# CHGB (Secretogranin-1), Bos taurus

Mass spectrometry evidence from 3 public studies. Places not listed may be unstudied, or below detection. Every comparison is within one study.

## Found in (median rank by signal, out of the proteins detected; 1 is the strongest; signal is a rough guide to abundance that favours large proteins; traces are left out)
* anterior pituitary | #24 of 3800 (1 study)
* arcuate nucleus | #450 of 4300 (1 study)
* vitreous humor | #330 of 1200 (1 study)